== Protein abundance in wild-type human HMC3 microglial cells (rows 1–271 of 8157) ==

Whole-cell lysates of the human microglial cell line HMC3 were analysed by label-free data-independent proteomics. These parental cells were the control for knockout of PLD3, a lysosomal enzyme proposed to synthesize the lysosomal lipid bis(monoacylglycero)phosphate (BMP), which supports breakdown of gangliosides and other glycolipids.

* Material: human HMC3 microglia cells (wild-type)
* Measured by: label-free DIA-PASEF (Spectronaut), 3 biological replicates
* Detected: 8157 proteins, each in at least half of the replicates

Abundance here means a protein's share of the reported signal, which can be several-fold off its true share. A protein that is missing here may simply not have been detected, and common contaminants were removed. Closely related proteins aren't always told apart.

Rank	Gene	Accession	Description	Abundance (%)
1	TUBB	P07437	Tubulin beta chain	0.61
2	TUBA1A	Q71U36	Tubulin alpha-1A chain	0.61
3	H4C1	P62805	Histone H4	0.52
4	HSP90AB1	P08238	Heat shock protein HSP 90-beta	0.51
5	ACTB	P60709	Actin, cytoplasmic 1	0.51
6	ENO1	P06733	Alpha-enolase	0.48
7	EEF2	P13639	Elongation factor 2	0.45
8	RPS27A	P62979	Ubiquitin-ribosomal protein eS31 fusion protein	0.42
9	RPS7	P62081	Small ribosomal subunit protein eS7	0.4
10	TPI1	P60174	Triosephosphate isomerase	0.38
11	FLNA	P21333	Filamin-A	0.38
12	HNRNPK	P61978	Heterogeneous nuclear ribonucleoprotein K	0.37
13	LDHA	P00338	L-lactate dehydrogenase A chain	0.36
14	VIM	P08670	Vimentin	0.36
15	ACTN1	P12814	Alpha-actinin-1	0.35
16	ANXA2	P07355	Annexin A2	0.35
17	HSPA8	P11142	Heat shock cognate 71 kDa protein	0.34
18	PGAM1	P18669	Phosphoglycerate mutase 1	0.34
19	PFN1	P07737	Profilin-1	0.33
20	H2BC21	Q16778	Histone H2B type 2-E	0.32
21	YWHAE	P62258	14-3-3 protein epsilon	0.32
22	CFL1	P23528	Cofilin-1	0.32
23	EEF1A1	P68104	Elongation factor 1-alpha 1	0.31
24	LDHB	P07195	L-lactate dehydrogenase B chain	0.3
25	RPLP0	P05388	Large ribosomal subunit protein uL10	0.3
26	GAPDH	P04406	Glyceraldehyde-3-phosphate dehydrogenase	0.29
27	YWHAZ	P63104	14-3-3 protein zeta/delta	0.28
28	HNRNPA1	P09651	Heterogeneous nuclear ribonucleoprotein A1	0.28
29	HNRNPA2B1	P22626	Heterogeneous nuclear ribonucleoproteins A2/B1	0.27
30	PGK1	P00558	Phosphoglycerate kinase 1	0.27
31	PKM	P14618	Pyruvate kinase PKM	0.26
32	YWHAQ	P27348	14-3-3 protein theta	0.25
33	ALDOA	P04075	Fructose-bisphosphate aldolase A	0.25
34	TKT	P29401	Transketolase	0.24
35	HSPA5	P11021	Endoplasmic reticulum chaperone BiP	0.24
36	KPNB1	Q14974	Importin subunit beta-1	0.24
37	H2AC11/H2AC12/H2AC14/…	P0C0S8	Histone H2A type 1	0.24
38	RPS18	P62269	Small ribosomal subunit protein uS13	0.23
39	PPIA	P62937	Peptidyl-prolyl cis-trans isomerase A	0.23
40	P4HB	P07237	Protein disulfide-isomerase	0.23
41	PDIA3	P30101	Protein disulfide-isomerase A3	0.23
42	HSP90AA1	P07900	Heat shock protein HSP 90-alpha	0.22
43	RPS14	P62263	Small ribosomal subunit protein uS11	0.22
44	HSPA9	P38646	Stress-70 protein, mitochondrial	0.21
45	H3C1	P68431	Histone H3.1	0.21
46	MYL6	P60660	Myosin light polypeptide 6	0.21
47	CLTC	Q00610	Clathrin heavy chain 1	0.21
48	HNRNPH1	P31943	Heterogeneous nuclear ribonucleoprotein H	0.21
49	NCL	P19338	Nucleolin	0.21
50	ATP5F1B	P06576	ATP synthase F(1) complex subunit beta, mitochondrial	0.2
51	FN1	P02751	Fibronectin	0.2
52	PCBP2	Q15366	Poly(rC)-binding protein 2	0.2
53	PRDX3	P30048	Thioredoxin-dependent peroxide reductase, mitochondrial	0.19
54	CCT3	P49368	T-complex protein 1 subunit gamma	0.19
55	HSPA1A/HSPA1B	P0DMV8	Heat shock 70 kDa protein 1A	0.19
56	YBX1	P67809	Y-box-binding protein 1	0.19
57	C1QBP	Q07021	Complement component 1 Q subcomponent-binding protein, mitochondrial	0.19
58	LGALS1	P09382	Galectin-1	0.18
59	CAP1	D3DPU2	Adenylyl cyclase-associated protein	0.18
60	HNRNPD	Q14103	Heterogeneous nuclear ribonucleoprotein D0	0.17
61	RPS13	P62277	Small ribosomal subunit protein uS15	0.17
62	EIF5A	P63241	Eukaryotic translation initiation factor 5A-1	0.17
63	HSPD1	P10809	60 kDa heat shock protein, mitochondrial	0.17
64	CALR	P27797	Calreticulin	0.17
65	AHNAK	Q09666	Neuroblast differentiation-associated protein AHNAK	0.17
66	RPL7A	P62424	Large ribosomal subunit protein eL8	0.16
67	NPM1	P06748	Nucleophosmin	0.16
68	KRT8	P05787	Keratin, type II cytoskeletal 8	0.16
69	HNRNPC	P07910	Heterogeneous nuclear ribonucleoproteins C1/C2	0.16
70	RPS8	P62241	Small ribosomal subunit protein eS8	0.16
71	EIF4A1	P60842	Eukaryotic initiation factor 4A-I	0.15
72	MYH9	P35579	Myosin-9	0.15
73	LMNB1	P20700	Lamin-B1	0.15
74	RANBP1	P43487	Ran-specific GTPase-activating protein	0.15
75	HNRNPAB	Q99729	Heterogeneous nuclear ribonucleoprotein A/B	0.15
76	MDH1	P40925	Malate dehydrogenase, cytoplasmic	0.15
77	FASN	P49327	Fatty acid synthase	0.15
78	ACLY	P53396	ATP-citrate synthase	0.15
79	ARHGDIA	P52565	Rho GDP-dissociation inhibitor 1	0.14
80	PRDX1	Q06830	Peroxiredoxin-1	0.14
81	EEF1D	D3DWK1	Eukaryotic translation elongation factor 1 delta (Guanine nucleotide exchange protein), isoform CRA_b	0.14
82	RPN2	P04844	Dolichyl-diphosphooligosaccharide--protein glycosyltransferase subunit 2	0.14
83	SSB	P05455	Lupus La protein	0.14
84	B4DVQ0	B4DVQ0	cDNA FLJ58286, highly similar to Actin, cytoplasmic 2	0.14
85	CLIC1	O00299	Chloride intracellular channel protein 1	0.14
86	RPS5	P46782	Small ribosomal subunit protein uS7	0.14
87	U2AF1	Q01081	Splicing factor U2AF 35 kDa subunit	0.14
88	NAP1L1	P55209	Nucleosome assembly protein 1-like 1	0.14
89	MIF	P14174	Macrophage migration inhibitory factor	0.14
90	ANXA1	P04083	Annexin A1	0.14
91	VCP	P55072	Transitional endoplasmic reticulum ATPase	0.14
92	SOD1	P00441	Superoxide dismutase [Cu-Zn]	0.13
93	RPL6	Q02878	Large ribosomal subunit protein eL6	0.13
94	PDIA6	Q15084	Protein disulfide-isomerase A6	0.13
95	GANAB	Q14697	Neutral alpha-glucosidase AB	0.13
96	NME2	P22392	Nucleoside diphosphate kinase B	0.13
97	PSME1	Q06323	Proteasome activator complex subunit 1	0.13
98	RPL31	P62899	Large ribosomal subunit protein eL31	0.13
99	RPL5	P46777	Large ribosomal subunit protein uL18	0.13
100	RPN1	P04843	Dolichyl-diphosphooligosaccharide--protein glycosyltransferase subunit 1	0.13
101	PRKDC	P78527	DNA-dependent protein kinase catalytic subunit	0.13
102	ANXA5	P08758	Annexin A5	0.13
103	HSPB1	P04792	Heat shock protein beta-1	0.13
104	IPO5	O00410	Importin-5	0.13
105	EEF1G	P26641	Elongation factor 1-gamma	0.13
106	HNRNPDL	O14979	Heterogeneous nuclear ribonucleoprotein D-like	0.12
107	RPL12	P30050	Large ribosomal subunit protein uL11	0.12
108	RPS24	P62847	Small ribosomal subunit protein eS24	0.12
109	TUFM	P49411	Elongation factor Tu, mitochondrial	0.12
110	PDIA4	P13667	Protein disulfide-isomerase A4	0.12
111	SERPINH1	P50454	Serpin H1	0.12
112	TXN	P10599	Thioredoxin	0.12
113	KRT7	P08729	Keratin, type II cytoskeletal 7	0.12
114	XRCC6	P12956	X-ray repair cross-complementing protein 6	0.12
115	RPS3	P23396	Small ribosomal subunit protein uS3	0.12
116	RPS16	P62249	Small ribosomal subunit protein uS9	0.12
117	RPS9	P46781	Small ribosomal subunit protein uS4	0.12
118	THY1	P04216	Thy-1 membrane glycoprotein	0.12
119	RPSA	P08865	Small ribosomal subunit protein uS2	0.12
120	RPS12	P25398	Small ribosomal subunit protein eS12	0.12
121	SFPQ	P23246	Splicing factor, proline- and glutamine-rich	0.12
122	ACTA2	P62736	Actin, aortic smooth muscle	0.12
123	TRIM28	Q13263	Transcription intermediary factor 1-beta	0.12
124	TALDO1	P37837	Transaldolase	0.12
125	CSE1L	P55060	Exportin-2	0.12
126	PPA1	Q15181	Inorganic pyrophosphatase	0.12
127	MATR3	P43243	Matrin-3	0.12
128	RPL7	P18124	Large ribosomal subunit protein uL30	0.11
129	CCT8	P50990	T-complex protein 1 subunit theta	0.11
130	SHMT2	P34897	Serine hydroxymethyltransferase, mitochondrial	0.11
131	YWHAB	P31946	14-3-3 protein beta/alpha	0.11
132	CAD	P27708	Multifunctional protein CAD	0.11
133	TUBB2A	Q13885	Tubulin beta-2A chain	0.11
134	PCBP1	Q15365	Poly(rC)-binding protein 1	0.11
135	HNRNPR	O43390	Heterogeneous nuclear ribonucleoprotein R	0.11
136	GART	P22102	Trifunctional purine biosynthetic protein adenosine-3	0.11
137	RCN1	Q15293	Reticulocalbin-1	0.11
138	RPL22	P35268	Large ribosomal subunit protein eL22	0.11
139	ANXA6	P08133	Annexin A6	0.11
140	PRDX5	P30044	Peroxiredoxin-5, mitochondrial	0.11
141	SLC3A2	A0A7P0TAN7	Solute carrier family 3 member 2	0.11
142	RPL13A	P40429	Large ribosomal subunit protein uL13	0.11
143	PDLIM1	O00151	PDZ and LIM domain protein 1	0.11
144	GSTP1	P09211	Glutathione S-transferase P	0.11
145	TPM3	P06753	Tropomyosin alpha-3 chain	0.11
146	DDX39B	Q13838	Spliceosome RNA helicase DDX39B	0.11
147	TUBB4A	P04350	Tubulin beta-4A chain	0.11
148	EIF3A	Q14152	Eukaryotic translation initiation factor 3 subunit A	0.11
149	PHGDH	O43175	D-3-phosphoglycerate dehydrogenase	0.11
150	CTSD	P07339	Cathepsin D	0.11
151	VCL	P18206	Vinculin	0.11
152	PRPS1	P60891	Ribose-phosphate pyrophosphokinase 1	0.1
153	RPL11	P62913	Large ribosomal subunit protein uL5	0.1
154	BASP1	P80723	Brain acid soluble protein 1	0.1
155	XRCC5	P13010	X-ray repair cross-complementing protein 5	0.1
156	FLNC	Q14315	Filamin-C	0.1
157	H1-5	P16401	Histone H1.5	0.1
158	ACTN4	O43707	Alpha-actinin-4	0.1
159	SMS	P52788	Spermine synthase	0.1
160	RPL18A	Q02543	Large ribosomal subunit protein eL20	0.1
161	PAICS	P22234	Bifunctional phosphoribosylaminoimidazole carboxylase/phosphoribosylaminoimidazole succinocarboxamide synthetase	0.1
162	CS	O75390	Citrate synthase, mitochondrial	0.1
163	RPL14	Q6IPH7	60S ribosomal protein L14	0.1
164	BANF1	O75531	Barrier-to-autointegration factor	0.099
165	CAND1	Q86VP6	Cullin-associated NEDD8-dissociated protein 1	0.099
166	HNRNPU	Q00839	Heterogeneous nuclear ribonucleoprotein U	0.098
167	PARK7	Q99497	Parkinson disease protein 7	0.097
168	TARDBP	Q13148	TAR DNA-binding protein 43	0.097
169	TAGLN2	P37802	Transgelin-2	0.097
170	HNRNPF	P52597	Heterogeneous nuclear ribonucleoprotein F	0.097
171	TK1	P04183	Thymidine kinase, cytosolic	0.097
172	AHCY	P23526	Adenosylhomocysteinase	0.096
173	MCM7	P33993	DNA replication licensing factor MCM7	0.096
174	AKR1B1	P15121	Aldo-keto reductase family 1 member B1	0.096
175	MDH2	P40926	Malate dehydrogenase, mitochondrial	0.095
176	RAN	P62826	GTP-binding nuclear protein Ran	0.095
177	POLA1	P09884	DNA polymerase alpha catalytic subunit	0.094
178	STMN1	P16949	Stathmin	0.094
179	KRT18	P05783	Keratin, type I cytoskeletal 18	0.093
180	PYGB	P11216	Glycogen phosphorylase, brain form	0.093
181	PUF60	Q9UHX1	Poly(U)-binding-splicing factor PUF60	0.093
182	RPLP2	P05387	Large ribosomal subunit protein P2	0.091
183	EIF6	P56537	Eukaryotic translation initiation factor 6	0.09
184	RBMX	P38159	RNA-binding motif protein, X chromosome	0.09
185	SUMO3	P55854	Small ubiquitin-related modifier 3	0.09
186	CACYBP	Q9HB71	Calcyclin-binding protein	0.09
187	CCT4	P50991	T-complex protein 1 subunit delta	0.09
188	UBA1	P22314	Ubiquitin-like modifier-activating enzyme 1	0.089
189	RPS15	P62841	Small ribosomal subunit protein uS19	0.089
190	MCM5	P33992	DNA replication licensing factor MCM5	0.089
191	PSMA5	P28066	Proteasome subunit alpha type-5	0.089
192	PSAP	P07602	Prosaposin	0.089
193	EIF4A3	P38919	Eukaryotic initiation factor 4A-III	0.088
194	CCT2	P78371	T-complex protein 1 subunit beta	0.088
195	PA2G4	Q9UQ80	Proliferation-associated protein 2G4	0.088
196	CLIC4	Q9Y696	Chloride intracellular channel protein 4	0.088
197	CCT7	Q99832	T-complex protein 1 subunit eta	0.088
198	HSP90B1	P14625	Endoplasmin	0.088
199	ACTBL2	Q562R1	Beta-actin-like protein 2	0.087
200	PTGES3	Q15185	Prostaglandin E synthase 3	0.087
201	PPP2R1A	P30153	Serine/threonine-protein phosphatase 2A 65 kDa regulatory subunit A alpha isoform	0.086
202	RUVBL1	Q9Y265	RuvB-like 1	0.086
203	RPL30	P62888	Large ribosomal subunit protein eL30	0.086
204	GLS	O94925	Glutaminase kidney isoform, mitochondrial	0.085
205	STIP1	P31948	Stress-induced-phosphoprotein 1	0.085
206	DDX3X	O00571	ATP-dependent RNA helicase DDX3X	0.085
207	RPL23	P62829	Large ribosomal subunit protein uL14	0.085
208	DDX21	Q9NR30	Nucleolar RNA helicase 2	0.085
209	PTBP1	P26599	Polypyrimidine tract-binding protein 1	0.084
210	SET	Q01105	Protein SET	0.084
211	SLC7A5	Q01650	Large neutral amino acids transporter small subunit 1	0.084
212	HNRNPL	P14866	Heterogeneous nuclear ribonucleoprotein L	0.083
213	MARCKS	P29966	Myristoylated alanine-rich C-kinase substrate	0.083
214	DHX9	Q08211	ATP-dependent RNA helicase A	0.083
215	RPL3	P39023	Large ribosomal subunit protein uL3	0.083
216	RPL15	P61313	Large ribosomal subunit protein eL15	0.082
217	ATIC	P31939	Bifunctional purine biosynthesis protein ATIC	0.082
218	HSP90AA4P	Q58FG1	Putative heat shock protein HSP 90-alpha A4	0.082
219	RPL28	P46779	Large ribosomal subunit protein eL28	0.082
220	TRAP1	Q12931	Heat shock protein 75 kDa, mitochondrial	0.082
221	PSMD1	Q99460	26S proteasome non-ATPase regulatory subunit 1	0.081
222	PSMC6	P62333	26S proteasome regulatory subunit 10B	0.081
223	RACK1	P63244	Small ribosomal subunit protein RACK1	0.081
224	RPS10-NUDT3	A0A1W2PQS6	diphosphoinositol-polyphosphate diphosphatase	0.081
225	PRDX6	P30041	Peroxiredoxin-6	0.081
226	CPNE1	Q99829	Copine-1	0.08
227	TPM1	Q6ZN40	Tropomyosin 1	0.08
228	CCT6A	P40227	T-complex protein 1 subunit zeta	0.08
229	TAGLN	Q01995	Transgelin	0.08
230	RPS2	P15880	Small ribosomal subunit protein uS5	0.079
231	GPI	P06744	Glucose-6-phosphate isomerase	0.079
232	HYOU1	Q9Y4L1	Hypoxia up-regulated protein 1	0.078
233	CAVIN1	Q6NZI2	Caveolae-associated protein 1	0.077
234	EEF1A2	Q05639	Elongation factor 1-alpha 2	0.077
235	PCNA	P12004	Proliferating cell nuclear antigen	0.077
236	RPS4X	P62701	Small ribosomal subunit protein eS4, X isoform	0.077
237	MCM3	P25205	DNA replication licensing factor MCM3	0.077
238	KPNA2	P52292	Importin subunit alpha-1	0.077
239	SNRPF	P62306	Small nuclear ribonucleoprotein F	0.076
240	RPLP1	P05386	Large ribosomal subunit protein P1	0.076
241	CCT5	P48643	T-complex protein 1 subunit epsilon	0.076
242	DYNC1H1	Q14204	Cytoplasmic dynein 1 heavy chain 1	0.076
243	HSD17B10	Q99714	3-hydroxyacyl-CoA dehydrogenase type-2	0.076
244	MT2A	P02795	Metallothionein-2	0.076
245	HSPA4	P34932	Heat shock 70 kDa protein 4	0.075
246	RPS27	P42677	Small ribosomal subunit protein eS27	0.075
247	MAPRE1	Q15691	Microtubule-associated protein RP/EB family member 1	0.075
248	HMGB1	P09429	High mobility group protein B1	0.075
249	ARPC4	P59998	Actin-related protein 2/3 complex subunit 4	0.075
250	MSN	P26038	Moesin	0.074
251	DDX17	Q92841	Probable ATP-dependent RNA helicase DDX17	0.074
252	PSMD11	O00231	26S proteasome non-ATPase regulatory subunit 11	0.074
253	PABPC1	A0A7I2YQ88	Polyadenylate-binding protein	0.074
254	THBS1	P07996	Thrombospondin-1	0.074
255	EFTUD2	Q15029	116 kDa U5 small nuclear ribonucleoprotein component	0.074
256	CALM1/CALM2/CALM3	P0DP23	Calmodulin-1	0.073
257	RPL9	P32969	Large ribosomal subunit protein uL6	0.073
258	USP5	P45974	Ubiquitin carboxyl-terminal hydrolase 5	0.073
259	HSP90AB4P	Q58FF6	Putative heat shock protein HSP 90-beta 4	0.072
260	HDLBP	A0A024R4E5	High density lipoprotein binding protein	0.072
261	GDI2	P50395	Rab GDP dissociation inhibitor beta	0.072
262	SEPTIN2	Q15019	Septin-2	0.071
263	DDOST	P39656	Dolichyl-diphosphooligosaccharide--protein glycosyltransferase 48 kDa subunit	0.071
264	RPL18	Q07020	Large ribosomal subunit protein eL18	0.071
265	SNU13	P55769	NHP2-like protein 1	0.071
266	MTHFD1	P11586	C-1-tetrahydrofolate synthase, cytoplasmic	0.071
267	LRPPRC	P42704	Leucine-rich PPR motif-containing protein, mitochondrial	0.071
268	OLA1	Q9NTK5	Obg-like ATPase 1	0.07
269	ACTR1A	P61163	Alpha-centractin	0.07
270	SYNCRIP	O60506	Heterogeneous nuclear ribonucleoprotein Q	0.07
271	RRBP1	A7BI36	p180/ribosome receptor	0.07

Besides tubulins, actin, histones and glycolytic enzymes, the top includes vimentin, filamin-A, alpha-actinin-1, annexin A2 and fibronectin. This cytoskeletal and matrix-rich profile fits the flat, mesenchymal-like character of the HMC3 line in culture.